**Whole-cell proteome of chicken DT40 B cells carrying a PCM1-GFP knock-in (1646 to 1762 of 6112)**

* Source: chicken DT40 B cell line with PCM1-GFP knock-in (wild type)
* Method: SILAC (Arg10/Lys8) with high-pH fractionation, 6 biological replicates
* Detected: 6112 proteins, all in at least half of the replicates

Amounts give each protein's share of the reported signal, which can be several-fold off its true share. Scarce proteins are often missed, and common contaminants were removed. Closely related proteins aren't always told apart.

{"Rank": 1646, "Id": "KIAA1429", "Accession": "A0A1D5PLG6", "Protein": "Vir like m6A methyltransferase associated", "Amount (ppm)": 76}
{"Rank": 1647, "Id": "WDR82", "Accession": "Q5ZMV7", "Protein": "WD repeat-containing protein 82", "Amount (ppm)": 76}
{"Rank": 1648, "Id": "SLTM", "Accession": "F1P1M9", "Protein": "Uncharacterized protein", "Amount (ppm)": 76}
{"Rank": 1649, "Id": "INTS7", "Accession": "Q5ZL91", "Protein": "Integrator complex subunit 7", "Amount (ppm)": 76}
{"Rank": 1650, "Id": "DNAJC3", "Accession": "Q5ZI13", "Protein": "DnaJ homolog subfamily C member 3", "Amount (ppm)": 76}
{"Rank": 1651, "Id": "A0A1D5PHK9", "Accession": "A0A1D5PHK9", "Protein": "Uncharacterized protein", "Amount (ppm)": 76}
{"Rank": 1652, "Id": "PLIN4", "Accession": "H9L1F4", "Protein": "Isoform of A0A1D5NUS0, Perilipin", "Amount (ppm)": 76}
{"Rank": 1653, "Id": "F1NZR2", "Accession": "F1NZR2", "Protein": "Epsin 3", "Amount (ppm)": 76}
{"Rank": 1654, "Id": "MPHOSPH10", "Accession": "F1NC78", "Protein": "U3 small nucleolar ribonucleoprotein protein MPP10", "Amount (ppm)": 75}
{"Rank": 1655, "Id": "ATP13A1", "Accession": "A0A1D5P2V5", "Protein": "Cation-transporting ATPase", "Amount (ppm)": 75}
{"Rank": 1656, "Id": "SNRPC", "Accession": "A0A1L1RV10", "Protein": "Isoform of E1C6F0, U1 small nuclear ribonucleoprotein C", "Amount (ppm)": 75}
{"Rank": 1657, "Id": "AP2M1", "Accession": "Q5ZMP6", "Protein": "AP-2 complex subunit mu", "Amount (ppm)": 75}
{"Rank": 1658, "Id": "MRPL18", "Accession": "A0A1L1RW32", "Protein": "Isoform of E1BVT7, Uncharacterized protein", "Amount (ppm)": 75}
{"Rank": 1659, "Id": "DAZAP1", "Accession": "Q5ZM92", "Protein": "Isoform of F1NTG9, Uncharacterized protein", "Amount (ppm)": 75}
{"Rank": 1660, "Id": "AKR7A2", "Accession": "A0A1L1RZG2", "Protein": "Isoform of F1P331, Uncharacterized protein", "Amount (ppm)": 75}
{"Rank": 1661, "Id": "DNAJB11", "Accession": "F1NVY5", "Protein": "Uncharacterized protein", "Amount (ppm)": 75}
{"Rank": 1662, "Id": "A0A1D5P8B1", "Accession": "A0A1D5P8B1", "Protein": "Uncharacterized protein", "Amount (ppm)": 75}
{"Rank": 1663, "Id": "Gga.28057", "Accession": "E1BXD0", "Protein": "General transcription factor IIF subunit 2", "Amount (ppm)": 75}
{"Rank": 1664, "Id": "A0A1D5PYN7", "Accession": "A0A1D5PYN7", "Protein": "Uncharacterized protein", "Amount (ppm)": 75}
{"Rank": 1665, "Id": "KIF3B", "Accession": "Q5F423", "Protein": "Kinesin-like protein", "Amount (ppm)": 75}
{"Rank": 1666, "Id": "MGMT", "Accession": "A0A1D5PVC3", "Protein": "Isoform of A0A1D5PYE3, Uncharacterized protein", "Amount (ppm)": 75}
{"Rank": 1667, "Id": "VPS13C", "Accession": "E1C224", "Protein": "Uncharacterized protein", "Amount (ppm)": 75}
{"Rank": 1668, "Id": "UBE4A", "Accession": "A0A1D5P6L7", "Protein": "Uncharacterized protein", "Amount (ppm)": 75}
{"Rank": 1669, "Id": "EFHD1", "Accession": "Q49B65", "Protein": "EF hand-containing protein 1", "Amount (ppm)": 75}
{"Rank": 1670, "Id": "F", "Accession": "Q90979", "Protein": "Transcription factor", "Amount (ppm)": 74}
{"Rank": 1671, "Id": "A0A1L1RMI5", "Accession": "A0A1L1RMI5", "Protein": "Uncharacterized protein", "Amount (ppm)": 74}
{"Rank": 1672, "Id": "NMT2", "Accession": "E1BTJ1", "Protein": "Glycylpeptide N-tetradecanoyltransferase", "Amount (ppm)": 74}
{"Rank": 1673, "Id": "TMEM263", "Accession": "Q5ZLA9", "Protein": "Transmembrane protein 263", "Amount (ppm)": 74}
{"Rank": 1674, "Id": "DCTN4", "Accession": "E1BQQ5", "Protein": "Uncharacterized protein", "Amount (ppm)": 74}
{"Rank": 1675, "Id": "NDUFS6", "Accession": "E1BQN0", "Protein": "NADH dehydrogenase [ubiquinone] iron-sulfur protein 6, mitochondrial", "Amount (ppm)": 74}
{"Rank": 1676, "Id": "NKRF", "Accession": "A0A1L1RKU1", "Protein": "Isoform of F1NL52, Uncharacterized protein", "Amount (ppm)": 74}
{"Rank": 1677, "Id": "CCDC124", "Accession": "A0A1D5NUD7", "Protein": "Uncharacterized protein", "Amount (ppm)": 74}
{"Rank": 1678, "Id": "SLC1A4", "Accession": "E1BRV6", "Protein": "Amino acid transporter", "Amount (ppm)": 74}
{"Rank": 1679, "Id": "TTLL12", "Accession": "F1NZA1", "Protein": "Uncharacterized protein", "Amount (ppm)": 74}
{"Rank": 1680, "Id": "FAM179B", "Accession": "A0A1D5P3L6", "Protein": "Pre-mRNA processing factor 39", "Amount (ppm)": 74}
{"Rank": 1681, "Id": "MRPS26", "Accession": "A0A1L1RRM4", "Protein": "Isoform of F1NK18, Uncharacterized protein", "Amount (ppm)": 74}
{"Rank": 1682, "Id": "NUP37", "Accession": "E1BYD2", "Protein": "Isoform of E1BYD2, Uncharacterized protein", "Amount (ppm)": 74}
{"Rank": 1683, "Id": "A0A1D5P2T8", "Accession": "A0A1D5P2T8", "Protein": "Uncharacterized protein", "Amount (ppm)": 74}
{"Rank": 1684, "Id": "FDXR", "Accession": "A0A1D5NXA0", "Protein": "NADPH:adrenodoxin oxidoreductase, mitochondrial", "Amount (ppm)": 74}
{"Rank": 1685, "Id": "E1C4L9", "Accession": "E1C4L9", "Protein": "Isoform of A0A1L1RSZ0, Uncharacterized protein", "Amount (ppm)": 74}
{"Rank": 1686, "Id": "SH3GL1", "Accession": "Q8AXV0", "Protein": "Endophilin-A2", "Amount (ppm)": 73}
{"Rank": 1687, "Id": "GOLGA3", "Accession": "E1BXY6", "Protein": "Uncharacterized protein", "Amount (ppm)": 73}
{"Rank": 1688, "Id": "ARFGEF2", "Accession": "E1BVQ3", "Protein": "Uncharacterized protein", "Amount (ppm)": 73}
{"Rank": 1689, "Id": "RCC2", "Accession": "A0A1D5NZM5", "Protein": "Uncharacterized protein", "Amount (ppm)": 73}
{"Rank": 1690, "Id": "MTA1", "Accession": "E1C4P2", "Protein": "Isoform of A0A1D5PQ86, Uncharacterized protein", "Amount (ppm)": 73}
{"Rank": 1691, "Id": "SPATS2", "Accession": "A0A1D5P8H6", "Protein": "Uncharacterized protein", "Amount (ppm)": 73}
{"Rank": 1692, "Id": "AK1", "Accession": "P05081", "Protein": "Adenylate kinase isoenzyme 1", "Amount (ppm)": 73}
{"Rank": 1693, "Id": "C17H9ORF78", "Accession": "F1P4D4", "Protein": "Chromosome 9 open reading frame 78", "Amount (ppm)": 73}
{"Rank": 1694, "Id": "NEK9", "Accession": "F1NAG9", "Protein": "Uncharacterized protein", "Amount (ppm)": 73}
{"Rank": 1695, "Id": "A0A1D5PBN5", "Accession": "A0A1D5PBN5", "Protein": "RNA helicase", "Amount (ppm)": 73}
{"Rank": 1696, "Id": "NOL8", "Accession": "E1BT63", "Protein": "Uncharacterized protein", "Amount (ppm)": 73}
{"Rank": 1697, "Id": "E1C849", "Accession": "E1C849", "Protein": "Uncharacterized protein", "Amount (ppm)": 73}
{"Rank": 1698, "Id": "A0A1D5PXT0", "Accession": "A0A1D5PXT0", "Protein": "Uncharacterized protein", "Amount (ppm)": 73}
{"Rank": 1699, "Id": "PWP1", "Accession": "F1NYF5", "Protein": "Uncharacterized protein", "Amount (ppm)": 72}
{"Rank": 1700, "Id": "LOC407092", "Accession": "E1C5S0", "Protein": "Ubiquitin associated protein 2", "Amount (ppm)": 72}
{"Rank": 1701, "Id": "EIF2B2", "Accession": "F1NAP1", "Protein": "Uncharacterized protein", "Amount (ppm)": 72}
{"Rank": 1702, "Id": "C8H1ORF123", "Accession": "R4GKJ0", "Protein": "CXXC motif containing zinc binding protein", "Amount (ppm)": 72}
{"Rank": 1703, "Id": "UTP15", "Accession": "Q5F3D7", "Protein": "U3 small nucleolar RNA-associated protein 15 homolog", "Amount (ppm)": 72}
{"Rank": 1704, "Id": "TBCA", "Accession": "F1NVH2", "Protein": "Tubulin-specific chaperone A", "Amount (ppm)": 72}
{"Rank": 1705, "Id": "GNS", "Accession": "F1NI04", "Protein": "N-acetylglucosamine-6-sulfatase", "Amount (ppm)": 72}
{"Rank": 1706, "Id": "CRKL", "Accession": "F1P241", "Protein": "Isoform of A0A1D5PX50, Uncharacterized protein", "Amount (ppm)": 72}
{"Rank": 1707, "Id": "MSMO1", "Accession": "Q5ZLL6", "Protein": "Methylsterol monooxygenase 1", "Amount (ppm)": 72}
{"Rank": 1708, "Id": "SPAG9", "Accession": "A0A1D5PXL3", "Protein": "Isoform of A0A1D5NT87, Uncharacterized protein", "Amount (ppm)": 72}
{"Rank": 1709, "Id": "DENR", "Accession": "Q5ZJ39", "Protein": "Density-regulated protein", "Amount (ppm)": 72}
{"Rank": 1710, "Id": "A0A1D5PJZ8", "Accession": "A0A1D5PJZ8", "Protein": "Uncharacterized protein", "Amount (ppm)": 72}
{"Rank": 1711, "Id": "CARHSP1", "Accession": "A0A1D5PQL8", "Protein": "Uncharacterized protein", "Amount (ppm)": 72}
{"Rank": 1712, "Id": "ALDH9A1", "Accession": "A0A1L1RQM3", "Protein": "Isoform of F1NMN7, Uncharacterized protein", "Amount (ppm)": 71}
{"Rank": 1713, "Id": "PPIF", "Accession": "Q5ZMJ0", "Protein": "Isoform of Q5ZMJ0, Peptidyl-prolyl cis-trans isomerase", "Amount (ppm)": 71}
{"Rank": 1714, "Id": "A0A1L1S0I0", "Accession": "A0A1L1S0I0", "Protein": "Uncharacterized protein", "Amount (ppm)": 71}
{"Rank": 1715, "Id": "HVCN1", "Accession": "Q5F4C0", "Protein": "Voltage-gated hydrogen channel 1", "Amount (ppm)": 71}
{"Rank": 1716, "Id": "COTL1", "Accession": "C7G537", "Protein": "ADF actin binding protein", "Amount (ppm)": 71}
{"Rank": 1717, "Id": "DHX38", "Accession": "Q5ZLE8", "Protein": "Uncharacterized protein", "Amount (ppm)": 71}
{"Rank": 1718, "Id": "AHCTF1", "Accession": "E1C6A6", "Protein": "Uncharacterized protein", "Amount (ppm)": 71}
{"Rank": 1719, "Id": "POLDIP2", "Accession": "A0A1D5PSI7", "Protein": "Isoform of F1NNL9, Uncharacterized protein", "Amount (ppm)": 71}
{"Rank": 1720, "Id": "PRPF4", "Accession": "F1NNQ9", "Protein": "Uncharacterized protein", "Amount (ppm)": 71}
{"Rank": 1721, "Id": "NOC4L", "Accession": "F1P3D2", "Protein": "Nucleolar complex protein 4 homolog", "Amount (ppm)": 71}
{"Rank": 1722, "Id": "CEP170", "Accession": "E1C1J1", "Protein": "Isoform of A0A1D5PAG3, Uncharacterized protein", "Amount (ppm)": 71}
{"Rank": 1723, "Id": "E1C9K0", "Accession": "E1C9K0", "Protein": "Uncharacterized protein", "Amount (ppm)": 71}
{"Rank": 1724, "Id": "UGGT2", "Accession": "E1BQH9", "Protein": "Uncharacterized protein", "Amount (ppm)": 71}
{"Rank": 1725, "Id": "HECTD1", "Accession": "E1C040", "Protein": "Isoform of A0A1D5PMI4, Uncharacterized protein", "Amount (ppm)": 71}
{"Rank": 1726, "Id": "CNNM4", "Accession": "A0A1D5P3M6", "Protein": "Uncharacterized protein", "Amount (ppm)": 71}
{"Rank": 1727, "Id": "ADNP", "Accession": "A0A1D5PL01", "Protein": "Uncharacterized protein", "Amount (ppm)": 71}
{"Rank": 1728, "Id": "ANXA2", "Accession": "P17785", "Protein": "Annexin A2", "Amount (ppm)": 70}
{"Rank": 1729, "Id": "FANCM", "Accession": "A0A1D5PRR9", "Protein": "Fanconi anemia group M protein", "Amount (ppm)": 70}
{"Rank": 1730, "Id": "NARFL", "Accession": "A0A1D5PKH4", "Protein": "Isoform of E1C8S8, Uncharacterized protein", "Amount (ppm)": 70}
{"Rank": 1731, "Id": "SCFD1", "Accession": "F1NH65", "Protein": "Uncharacterized protein", "Amount (ppm)": 70}
{"Rank": 1732, "Id": "REQ", "Accession": "P58268", "Protein": "Zinc finger protein ubi-d4", "Amount (ppm)": 70}
{"Rank": 1733, "Id": "eif1ad", "Accession": "Q6K1L7", "Protein": "Probable RNA-binding protein EIF1AD", "Amount (ppm)": 70}
{"Rank": 1734, "Id": "MTCH2", "Accession": "Q9PVL6", "Protein": "Isoform of Q9PVL6, Uncharacterized protein", "Amount (ppm)": 70}
{"Rank": 1735, "Id": "LEO1", "Accession": "A0A1D5PHE8", "Protein": "Uncharacterized protein", "Amount (ppm)": 70}
{"Rank": 1736, "Id": "RBBP5", "Accession": "Q5ZLX3", "Protein": "Uncharacterized protein", "Amount (ppm)": 70}
{"Rank": 1737, "Id": "FTH", "Accession": "P08267", "Protein": "Ferritin heavy chain", "Amount (ppm)": 70}
{"Rank": 1738, "Id": "CPT2", "Accession": "F1P1U3", "Protein": "Uncharacterized protein", "Amount (ppm)": 70}
{"Rank": 1739, "Id": "SNX27", "Accession": "A0A1L1RLK4", "Protein": "Isoform of A0A1D5P934, Uncharacterized protein", "Amount (ppm)": 70}
{"Rank": 1740, "Id": "COQ9", "Accession": "A0A1D5PK01", "Protein": "Isoform of F1P310, Uncharacterized protein", "Amount (ppm)": 70}
{"Rank": 1741, "Id": "EXOSC2", "Accession": "A0A1L1RZU7", "Protein": "Uncharacterized protein", "Amount (ppm)": 70}
{"Rank": 1742, "Id": "OSBP", "Accession": "A0A1D5PEE1", "Protein": "Isoform of A0A1D5PK66, Oxysterol-binding protein", "Amount (ppm)": 70}
{"Rank": 1743, "Id": "PALD1", "Accession": "Q8JHZ8", "Protein": "Paladin", "Amount (ppm)": 70}
{"Rank": 1744, "Id": "LOC424740", "Accession": "A0A1D5P2H7", "Protein": "Uncharacterized protein", "Amount (ppm)": 70}
{"Rank": 1745, "Id": "THOC7", "Accession": "F1N915", "Protein": "Uncharacterized protein", "Amount (ppm)": 69}
{"Rank": 1746, "Id": "RALB", "Accession": "E1BVT0", "Protein": "Uncharacterized protein", "Amount (ppm)": 69}
{"Rank": 1747, "Id": "CRNKL1", "Accession": "F1P3Q8", "Protein": "Isoform of A0A1D5NXM8, Uncharacterized protein", "Amount (ppm)": 69}
{"Rank": 1748, "Id": "F1P479", "Accession": "F1P479", "Protein": "Uncharacterized protein", "Amount (ppm)": 69}
{"Rank": 1749, "Id": "EXOG", "Accession": "F1NCN1", "Protein": "Uncharacterized protein", "Amount (ppm)": 69}
{"Rank": 1750, "Id": "DNAJC5", "Accession": "A0A1D5P9L6", "Protein": "Uncharacterized protein", "Amount (ppm)": 69}
{"Rank": 1751, "Id": "PPP1R21", "Accession": "Q5ZL12", "Protein": "Protein phosphatase 1 regulatory subunit 21", "Amount (ppm)": 69}
{"Rank": 1752, "Id": "RALA", "Accession": "A0A1D5P1T0", "Protein": "Uncharacterized protein", "Amount (ppm)": 69}
{"Rank": 1753, "Id": "WDR75", "Accession": "A0A1L1RME5", "Protein": "Uncharacterized protein", "Amount (ppm)": 69}
{"Rank": 1754, "Id": "FDFT1", "Accession": "F1NFJ9", "Protein": "Uncharacterized protein", "Amount (ppm)": 69}
{"Rank": 1755, "Id": "TXNDC17", "Accession": "R4GMD9", "Protein": "Uncharacterized protein", "Amount (ppm)": 69}
{"Rank": 1756, "Id": "A0A1D5P3V7", "Accession": "A0A1D5P3V7", "Protein": "Uncharacterized protein", "Amount (ppm)": 69}
{"Rank": 1757, "Id": "F1NNE0", "Accession": "F1NNE0", "Protein": "Isoform of A0A1D5PG45, Uncharacterized protein", "Amount (ppm)": 69}
{"Rank": 1758, "Id": "EXOSC7", "Accession": "A0A1D5P0B9", "Protein": "Uncharacterized protein", "Amount (ppm)": 68}
{"Rank": 1759, "Id": "BIN2", "Accession": "Q5ZKL7", "Protein": "Bridging integrator 2", "Amount (ppm)": 68}
{"Rank": 1760, "Id": "PRPF38A", "Accession": "E1C6A8", "Protein": "Uncharacterized protein", "Amount (ppm)": 68}
{"Rank": 1761, "Id": "ELAC2", "Accession": "F1P100", "Protein": "Uncharacterized protein", "Amount (ppm)": 68}
{"Rank": 1762, "Id": "A0A1D5P251", "Accession": "A0A1D5P251", "Protein": "Uncharacterized protein", "Amount (ppm)": 68}